Chlamydomonas reinhardtii CHLRE_03g180450v5 (5'-nucleotidase)

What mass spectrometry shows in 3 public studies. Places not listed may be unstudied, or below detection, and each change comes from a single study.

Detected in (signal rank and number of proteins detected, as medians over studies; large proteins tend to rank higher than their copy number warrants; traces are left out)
- cultured cells: no. 4200 of 11000 (1 study)

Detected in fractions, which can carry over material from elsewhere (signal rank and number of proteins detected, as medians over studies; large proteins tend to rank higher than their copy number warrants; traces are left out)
- cultured cells, cilia: no. 170 of 820 (1 study)
- cilia: no. 280 of 1100 (1 study)